== Particulate polar metabolites 20 m above the deep chlorophyll maximum in anticyclonic versus cyclonic eddy centres, North Pacific Subtropical Gyre ==

Suspended particles were collected on 0.2 µm filters from 20 m above the deep chlorophyll maximum at the centres of a cyclonic and an anticyclonic eddy in the North Pacific Subtropical Gyre. Cyclonic eddies uplift nutrient-rich water into the lit zone and anticyclonic eddies push it down, shaping plankton biomass and composition. Polar metabolites were quantified by targeted HILIC mass spectrometry in positive mode.

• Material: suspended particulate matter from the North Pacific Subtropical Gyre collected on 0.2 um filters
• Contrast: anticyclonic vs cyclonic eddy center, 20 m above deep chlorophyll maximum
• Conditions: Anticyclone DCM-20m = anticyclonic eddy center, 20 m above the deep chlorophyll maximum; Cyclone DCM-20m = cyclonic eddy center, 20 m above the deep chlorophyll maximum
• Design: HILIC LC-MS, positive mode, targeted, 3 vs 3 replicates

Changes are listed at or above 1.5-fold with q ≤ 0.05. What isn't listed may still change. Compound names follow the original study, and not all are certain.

Of 39 compounds compared, none was higher and 15 lower in “Anticyclone DCM-20m” than in “Cyclone DCM-20m”.

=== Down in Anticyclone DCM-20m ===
name	fold change	replicates agreeing
Methionine sulfoxide	13×	3/3
Creatine	8.9×	3/3
Trigonelline	4.3×	3/3
Dimethylsulfoniopropionate	4.1×	3/3
Glycine	4.1×	3/3
Homarine	4×	3/3
Methionine	3.6×	3/3
Trimethylamine N-oxide	3.5×	3/3
Arginine	3.3×	3/3
Proline	3.1×	3/3
Sarcosine	2.7×	3/3
Alanine	2.6×	3/3
Histidine	2.5×	3/3
Proline betaine	2.4×	3/3
Glycerophosphocholine	1.9×	3/3

Many osmolytes and free amino acids are lower in the anticyclone, including trigonelline, DMSP, homarine, glycine and methionine, as is creatine. Because values are per litre of seawater, this pattern may partly reflect differences in particulate biomass between the eddies. Only one eddy of each type was sampled.